Non-irradiated xanthocillin photoaffinity probe pull-down from Acinetobacter baumannii ATCC 19606 cytosol

As a control for photo-crosslinking, A. baumannii cells were treated with the photoaffinity xanthocillin probe XPP or with solvent but were not UV-irradiated. Cytosolic fractions were clicked to biotin azide and enriched on avidin beads. Proteins enriched without irradiation reflect binding that does not depend on the photoreactive group, or that survives until lysis.

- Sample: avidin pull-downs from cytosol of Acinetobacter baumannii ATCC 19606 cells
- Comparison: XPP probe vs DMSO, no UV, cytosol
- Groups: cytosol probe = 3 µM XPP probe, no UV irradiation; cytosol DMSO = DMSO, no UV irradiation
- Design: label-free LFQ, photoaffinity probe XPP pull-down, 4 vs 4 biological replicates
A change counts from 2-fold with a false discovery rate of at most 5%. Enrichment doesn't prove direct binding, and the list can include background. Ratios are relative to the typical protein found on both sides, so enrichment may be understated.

Of 778 proteins tested, 3 were enriched.

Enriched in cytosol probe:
Acetyl-CoA acetyltransferase (HMPREF0010_02770): 2.7-fold, 4/4 agree, q=0.02; Catalase-peroxidase (katG): 2.3-fold, 4/4 agree, q=0.02; Quinolinate synthase A (nadA): 2.3-fold, 4/4 agree, q=0.02.

An acetyl-CoA acetyltransferase, catalase-peroxidase KatG and quinolinate synthase NadA were enriched.